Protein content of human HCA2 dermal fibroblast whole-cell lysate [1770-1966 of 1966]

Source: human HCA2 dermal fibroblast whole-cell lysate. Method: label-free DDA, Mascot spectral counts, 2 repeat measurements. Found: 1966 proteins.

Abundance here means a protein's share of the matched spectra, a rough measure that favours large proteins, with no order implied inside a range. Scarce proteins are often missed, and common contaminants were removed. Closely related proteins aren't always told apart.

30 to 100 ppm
ABCF3 (ATP-binding cassette sub-family F member 3); ACYP1 (Acylphosphatase-1); ADAR (Double-stranded RNA-specific adenosine deaminase); AGK (Acylglycerol kinase, mitochondrial); AGPS (Alkyldihydroxyacetonephosphate synthase, peroxisomal); ALCAM (CD166 antigen); ANKRD30A (Ankyrin repeat domain-containing protein 30A); ANP32B (Acidic leucine-rich nuclear phosphoprotein 32 family member B); APEH (Acylamino-acid-releasing enzyme); APPL2 (DCC-interacting protein 13-beta); ARF5 (ADP-ribosylation factor 5); ATL3 (Atlastin-3); ATP1B3 (Sodium/potassium-transporting ATPase subunit beta-3); ATP2B2 (Plasma membrane calcium-transporting ATPase 2); ATP5MG (ATP synthase F(0) complex subunit g, mitochondrial).
AZI2 (5-azacytidine-induced protein 2); BDH2 (3-hydroxybutyrate dehydrogenase type 2); BRCC3 (Lys-63-specific deubiquitinase BRCC36); CAD (Multifunctional protein CAD); CBFB (Core-binding factor subunit beta); CBX1 (Chromobox protein homolog 1); CCDC93 (Coiled-coil domain-containing protein 93); CCDC9B (Coiled-coil domain-containing protein 9B); CD248 (Endosialin); CD59 (CD59 glycoprotein); CDK11A/CDK11B (Cyclin-dependent kinase 11A); CDK5RAP3 (CDK5 regulatory subunit-associated protein 3); CELF1 (CUGBP Elav-like family member 1); CHMP5 (Charged multivesicular body protein 5); CHP1 (Calcineurin B homologous protein 1).
CLEC3B (Tetranectin); CLU (Clusterin); CNOT1 (CCR4-NOT transcription complex subunit 1); COL8A1 (Collagen alpha-1(VIII) chain); COMMD5 (COMM domain-containing protein 5); CPT2 (Carnitine O-palmitoyltransferase 2, mitochondrial); CRTAP (Cartilage-associated protein); CSK (Tyrosine-protein kinase CSK); CST3 (Cystatin-C); CWC27 (Spliceosome-associated protein CWC27 homolog); CYB5R1 (NADH-cytochrome b5 reductase 1); CYFIP1 (Cytoplasmic FMR1-interacting protein 1); DCTN3 (Dynactin subunit 3); DDRGK1 (DDRGK domain-containing protein 1); DDX46 (Probable ATP-dependent RNA helicase DDX46).
DDX6 (Probable ATP-dependent RNA helicase DDX6); DENND10P1/DENND10 (Putative DENN domain-containing protein 10 B); DHRS7 (Dehydrogenase/reductase SDR family member 7); DIABLO (Diablo IAP-binding mitochondrial protein); DLG1 (Disks large homolog 1); DNAJA2 (DnaJ homolog subfamily A member 2); DNM1 (Dynamin-1); EFL1 (Elongation factor-like GTPase 1); EHD4 (EH domain-containing protein 4); EIF1 (Eukaryotic translation initiation factor 1); EIF2S2 (Eukaryotic translation initiation factor 2 subunit 2); EMC2 (ER membrane protein complex subunit 2); EPN2 (Epsin-2); ERLIN1 (Erlin-1); ESYT2 (Extended synaptotagmin-2).
EXOC3 (Exocyst complex component 3); EXOC6B (Exocyst complex component 6B); EXOC7 (Exocyst complex component 7); EXOC8 (Exocyst complex component 8); FADD (FAS-associated death domain protein); FAF1 (FAS-associated factor 1); FAF2 (FAS-associated factor 2); FAM107B (Protein FAM107B); FBLIM1 (Filamin-binding LIM protein 1); FEN1 (Flap endonuclease 1); FNDC3B (Fibronectin type III domain-containing protein 3B); FTO (Alpha-ketoglutarate-dependent dioxygenase FTO); GBF1 (Golgi-specific brefeldin A-resistance guanine nucleotide exchange factor 1); GDF15 (Growth/differentiation factor 15); GFM1 (Elongation factor G, mitochondrial).
GIT2 (ARF GTPase-activating protein GIT2); GMPPA (Mannose-1-phosphate guanylyltransferase regulatory subunit alpha); GNA11 (Guanine nucleotide-binding protein subunit alpha-11); GNPDA1 (Glucosamine-6-phosphate deaminase 1); GSDMD (Gasdermin-D); GSTM2 (Glutathione S-transferase Mu 2); GYG1 (Glycogenin-1); HACD3 (Very-long-chain (3R)-3-hydroxyacyl-CoA dehydratase 3); HK2 (Hexokinase-2); HMGA2 (High mobility group protein HMGI-C); HNRNPLL (Heterogeneous nuclear ribonucleoprotein L-like); HRAS/NRAS (GTPase HRas); HSPG2 (Basement membrane-specific heparan sulfate proteoglycan core protein); IDH3B (Isocitrate dehydrogenase [NAD] subunit beta, mitochondrial); ITGB5 (Integrin beta-5).
KIAA0100 (Protein KIAA0100); KIFBP (KIF-binding protein); KRI1 (Protein KRI1 homolog); LIMS3/LIMS4 (LIM and senescent cell antigen-like-containing domain protein 3); MAP7D1 (MAP7 domain-containing protein 1); MAPK14 (Mitogen-activated protein kinase 14); MCRIP1 (Mapk-regulated corepressor-interacting protein 1); MEAK7 (MTOR-associated protein MEAK7); MIA3 (Transport and Golgi organization protein 1 homolog); MLEC (Malectin); MRPS25 (Small ribosomal subunit protein mS25); MRPS35 (Small ribosomal subunit protein mS35); MTIF3 (Translation initiation factor IF-3, mitochondrial); MXRA8 (Matrix remodeling-associated protein 8); NAA15 (N-alpha-acetyltransferase 15, NatA auxiliary subunit).
NAA50 (N-alpha-acetyltransferase 50); NCKAP1 (Nck-associated protein 1); NCOA3 (Nuclear receptor coactivator 3); NDUFA9 (NADH dehydrogenase [ubiquinone] 1 alpha subcomplex subunit 9, mitochondrial); NDUFAB1 (Acyl carrier protein, mitochondrial); NDUFAF3 (NADH dehydrogenase [ubiquinone] 1 alpha subcomplex assembly factor 3); NELFB (Negative elongation factor B); NEXN (Nexilin); NFKB2 (Nuclear factor NF-kappa-B p100 subunit); NIPSNAP3A (Protein NipSnap homolog 3A); NUDT16 (U8 snoRNA-decapping enzyme); NUDT4B/NUDT4 (Diphosphoinositol polyphosphate phosphohydrolase NUDT4B); NUP155 (Nuclear pore complex protein Nup155); NXN (Nucleoredoxin); OASL (2'-5'-oligoadenylate synthase-like protein).
OVCA2 (Esterase OVCA2); PDP1 ([Pyruvate dehydrogenase [acetyl-transferring]]-phosphatase 1, mitochondrial); PDRG1 (p53 and DNA damage-regulated protein 1); PDS5B (Sister chromatid cohesion protein PDS5 homolog B); PDXDC1 (Pyridoxal-dependent decarboxylase domain-containing protein 1); PDZD11 (PDZ domain-containing protein 11); PELO (Protein pelota homolog); PGRMC2 (Membrane-associated progesterone receptor component 2); PNPLA6 (Patatin-like phospholipase domain-containing protein 6); PPME1 (Protein phosphatase methylesterase 1); PPP4R1 (Serine/threonine-protein phosphatase 4 regulatory subunit 1); PRAF2 (PRA1 family protein 2); PRPSAP1 (Phosphoribosyl pyrophosphate synthase-associated protein 1); PRRC1 (Protein PRRC1); PSMA3 (Proteasome subunit alpha type-3).
PSMB1 (Proteasome subunit beta type-1); PSMD8 (26S proteasome non-ATPase regulatory subunit 8); PTGES2 (Prostaglandin E synthase 2); PTP4A2 (Protein tyrosine phosphatase type IVA 2); PTRHD1 (Putative peptidyl-tRNA hydrolase PTRHD1); RAB21 (Ras-related protein Rab-21); RAD21 (Double-strand-break repair protein rad21 homolog); RAE1 (mRNA export factor RAE1); RBFOX1/RBFOX2 (RNA binding protein fox-1 homolog 1); RBM25 (RNA-binding protein 25); RBM4 (RNA-binding protein 4); RBM4B/RBM4 (RNA-binding protein 4B); RIC8A (Chaperone Ric-8A); RING1/RNF2 (E3 ubiquitin-protein ligase RING1); RNPS1 (RNA-binding protein with serine-rich domain 1).
RO60 (RNA-binding protein RO60); RPL13A (Large ribosomal subunit protein uL13); RRAGA/RRAGB (Ras-related GTP-binding protein A); RRAS (Ras-related protein R-Ras); SAMM50 (Sorting and assembly machinery component 50 homolog); SAR1A (Small COPII coat GTPase SAR1A); SCAMP3 (Secretory carrier-associated membrane protein 3); SF3A3 (Splicing factor 3A subunit 3); SFXN1 (Sideroflexin-1); SHFL (Shiftless antiviral inhibitor of ribosomal frameshifting protein); SKIV2L (Helicase SKI2W); SLC25A1 (Tricarboxylate transport protein, mitochondrial); SLFN5 (Schlafen family member 5); SMAP (Small acidic protein); SMU1 (WD40 repeat-containing protein SMU1).
SNTB2 (Beta-2-syntrophin); SPR (Sepiapterin reductase); SRP68 (Signal recognition particle subunit SRP68); SRPRA (Signal recognition particle receptor subunit alpha); SRSF6 (Serine/arginine-rich splicing factor 6); STAT6 (Signal transducer and activator of transcription 6); STK3 (Serine/threonine-protein kinase 3); STK38 (Serine/threonine-protein kinase 38); STRN3 (Striatin-3); STX7 (Syntaxin-7); SUN2 (SUN domain-containing protein 2); TACC1 (Transforming acidic coiled-coil-containing protein 1); TCEAL4 (Transcription elongation factor A protein-like 4); TECR (Very-long-chain enoyl-CoA reductase); TEX264 (Testis-expressed protein 264).
TGFBI (Transforming growth factor-beta-induced protein ig-h3); TGOLN2 (Trans-Golgi network integral membrane protein 2); THY1 (Thy-1 membrane glycoprotein); TIMM44 (Mitochondrial import inner membrane translocase subunit TIM44); TIMP1 (Metalloproteinase inhibitor 1); TMEM119 (Transmembrane protein 119); TMEM205 (Transmembrane protein 205); TNPO2 (Transportin-2); TPMT (Thiopurine S-methyltransferase); TRA2A (Transformer-2 protein homolog alpha); UBLCP1 (Ubiquitin-like domain-containing CTD phosphatase 1); VAMP3 (Vesicle-associated membrane protein 3); VAPB (Vesicle-associated membrane protein-associated protein B/C); WASHC1/WASH2P/WASH3P (WASH complex subunit 1); XPO7 (Exportin-7).
XPOT (Exportin-T); ZNF326 (DBIRD complex subunit ZNF326).